Sus scrofa STX11 (Syntaxin 11) [F1S731]

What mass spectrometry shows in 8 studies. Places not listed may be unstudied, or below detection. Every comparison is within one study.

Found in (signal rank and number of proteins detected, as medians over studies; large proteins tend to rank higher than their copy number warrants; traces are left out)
• blood plasma | no. 530 of 1000 (1 study)
• lung | no. 1000 of 2800 (2 studies, 210 to 1800)
• endometrium | no. 2600 of 5100 (1 study)
• lung | no. 3000 of 6100 (1 study)
• anterior pituitary cells | no. 4200 of 6400 (1 study)
• pancreatic ductal organoids | no. 4700 of 8300 (1 study)

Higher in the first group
• liver of 3-day-old wild-type piglets; born to hyperglycemic mothers vs born to normoglycemic mothers: 1.5-fold (n=9)